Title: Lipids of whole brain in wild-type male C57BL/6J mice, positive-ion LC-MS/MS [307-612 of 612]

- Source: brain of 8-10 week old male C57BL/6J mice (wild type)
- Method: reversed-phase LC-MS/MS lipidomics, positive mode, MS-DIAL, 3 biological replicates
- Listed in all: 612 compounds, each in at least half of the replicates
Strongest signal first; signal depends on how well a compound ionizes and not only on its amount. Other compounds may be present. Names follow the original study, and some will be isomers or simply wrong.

MGDG 16:0_20:0; HexCer 18:1;O2/25:1;O; PS 42:10; SM 45:1;O3; HexCer 18:1;O2/26:0; PE O-40:10; PC 40:5; PC 37:5; PC 42:4; PS 40:1; PE P-20:0/20:4; PC 54:5; CL 34:2_38:5; PE P-18:1/21:0; PI 32:0; PC 39:5; PE 36:1.
PE 16:0_16:0; MGDG 16:0_24:0; CL 36:3_38:6; TG 16:1_18:1_18:2; PE P-18:0/22:5; DG O-18:0/20:1; CAR 20:4; TG 16:0_18:1_20:4; CE 18:1; CL 38:5_38:6; HexCer 41:0;O2; Sphingosine 20:1; Sphinganine; TG 18:0_20:4_22:6; MGDG O-16:0_24:1; CL 36:2_36:5; PE P-18:3/18:1.
PC 36:6; SM 40:2;O3; TG 16:0_18:1_20:1; CL 40:7_40:8; PE 40:6; PC 54:6; TG 16:0_22:6_22:6; PI 37:4; PC 34:4; HexCer 17:1;O2/24:1; PC 58:5; PE 18:0_20:2; PE 32:1; DG 18:1_18:1; PE P-17:0/20:4; PE P-18:0/24:6; SHexCer 17:0;O2/25:1;O.
PC 42:6; PI 40:7; LPE 20:1; PE P-18:1/14:0; HexCer 40:2;O2; CE 16:0; Cer 18:1;O2/22:0; DG O-16:0/18:1; Cer 18:1;O2/23:0; PC 52:6; PC 42:2; SM 34:1;O2; CL 36:1_38:5; SHexCer 18:1;O2/24:2; DG O-16:1_18:1; PC 33:2; PC 40:7.
LPC 18:2; PI 38:3; PC O-41:6; TG 16:0_16:0_16:0; DG 18:0_20:3; PS 42:7; PC 56:10; DG 23:0_18:1; PS 44:9; DG O-18:1/22:1; LPC 20:1; SM 34:0;O2; TG 16:0_18:0_20:4; DG O-18:1/22:6; DG 18:0_22:4; DG 16:0_20:4; PC 42:5.
CL 36:5_38:5; SHexCer 18:1;O2/24:1;O; PI 40:4; PE P-20:0/22:6; PS 36:4; PS 40:2; PC 41:1; DG O-18:2/22:4; CL 38:4_40:7; TG 16:0_18:1_18:1; PC O-38:2; TG 18:0_18:1_20:4; TG 16:0_16:1_18:2; PC O-36:0; HexCer 18:0;O2/18:0; PC 30:1; PE P-17:0/22:4.
PC 58:12; Cer 18:1;O2/24:0;O; PE O-41:3; CAR 16:1; PC 52:4; PE 16:0_20:5; SM 34:2;O2; HexCer 43:2;O2; SHexCer 18:1;O2/24:0;O; SHexCer 18:1;O2/16:0; HexCer 41:2;O2; TG 14:0_16:0_18:1; SHexCer 18:1;O2/22:1; TG 16:0_16:0_18:2; PE 42:4; PC 40:8; CL 34:2_38:6.
PC 58:10; PS 39:6; PE P-18:0/22:0; PS 35:1; PS 40:6; BMP 20:4_22:6; TG 18:1_20:1_18:2; SM 34:0;O3; PC 52:5; TG 16:0_18:2_22:6; PC 31:1; DG O-18:1_18:1; SM 38:0;O3; SM 18:1;O2/26:1; CL 36:4_36:4; DG 18:1_20:4; CAR 20:1.
PE P-18:1/23:0; MGDG O-16:0/21:0; LPC 24:0; PC 44:3; PS 42:2; PC 44:5; TG 18:0_18:2_22:6; TG 16:0_20:4_22:6; DG O-18:2/22:1; DG O-18:0_16:0; DG 18:0_18:2; PI 36:5; PE P-18:1/19:1; CAR 18:2; SM 41:2;O2; DG 21:0_18:1; HexCer 18:0;O2/24:1;O.
TG 18:1_18:1_18:1; TG 18:1_18:1_22:6; PI 32:2; PE P-18:1/24:4; PE P-20:1/22:6; PE 35:1; PS 41:1; PI 32:1; TG 16:0_18:2_18:2; PC 36:5; PI 34:2; PC 58:6; PS 34:2; PC 28:0; PC O-40:5; PS 41:6; TG 16:0_18:0_20:1.
CL 34:1_36:2; HexCer 18:1;O2/16:0; SM 20:0;O2/20:0; PC 56:6; PE 34:1; DG 16:0_16:1; HexCer 42:3;O2; PC 56:9; DG 16:0_18:2; PE P-17:0/20:1; TG 18:0_22:6_22:6; PG 38:5; PC 40:3; PE 40:2; PC O-44:3; DG 18:1_26:1; TG 18:1_18:1_18:3.
PS 42:9; PC 60:12; PC 29:0; DG 18:0_22:6; TG 18:0_18:1_22:6; SM 40:0;O2; SM 34:1;O3; TG 18:0_20:4_20:4; LPC 16:1; PC 56:7; DG O-18:0/22:1; TG 14:0_16:0_16:0; PI 40:5; MGDG O-18:0/18:0; PC O-38:3; PC 46:4; SM 32:1;O2.
LPC 17:0; DG 16:0_24:0; DG 18:1_18:2; PC 46:5; DG O-17:1/24:1; CL 78:14; TG 18:2_18:2_18:2; GM3 18:1;O2/18:0; PI 30:0; PS 38:4; PC O-35:0; CL 82:17; CL 38:6_38:7; CL 74:11; CL 40:7_42:10; CoQ10; TG 18:1_18:2_18:3.
LPC 20:0; PI 40:8; CL 38:6_40:8; NAE 16:1; PC 46:2; PC 58:11; CL 34:3_36:3; TG 18:1_20:4_20:4; CE 16:1; TG 18:1_20:4_22:6; CE 20:5; MGDG O-16:0_24:0; DG 14:0_16:0; PE P-16:0/17:1; Cer 19:1;O2/24:1; CE 20:3; CL 34:2_36:5.
PE O-35:3; PC 43:7; TG 14:0_16:0_18:2; DG 26:0_18:1; PS 42:8; DG O-18:1_16:0; PC 42:3; CE 22:5; DG O-16:1/22:6; PS 40:8; CAR 20:0; TG 18:0_18:1_18:1; DG O-16:0/22:6; Cer 18:1;O2/22:1; LPC 22:0; SM 33:1;O2; PC 35:3.
PE P-20:2/22:6; CL 34:3_36:4; PC 50:4; PC 41:6; PE O-37:1; PC 44:7; CL 34:2_38:7; PC 58:9; DG 24:0_20:4; PE P-18:1/21:1; PE O-36:5; CE 18:0; TG 16:0_16:1_22:6; DG 25:0_18:1; PE 34:3; CL 32:1_36:3; CL 38:6_42:10.
CL 34:2_36:4; Cer 18:1;O2/21:0; LPE 18:2; PE 36:0; DG O-18:2/22:6; HexCer 36:1;O3; CE 22:4; DG O-18:0/20:0; DG 17:0_18:1; DG 24:1_18:2; CE 14:0; TG 18:1_20:2_20:4; PI 38:1; LPE O-20:1; TG 18:1_18:1_20:1; TG 18:0_18:0_20:4; CAR 20:5.
PE P-18:0/24:5; LPC 24:1; Cer 18:2;O2/20:0; PE 42:5; DG O-18:2/24:1; DG O-18:1/24:1; PC 54:4; LPC 20:2; PS 42:11; Cer 18:1;O2/24:2; PS 44:8; TG 18:0_18:0_18:1; PS 44:11; PC 46:1; DG 18:0_20:5; CE 24:5; LPE 20:5.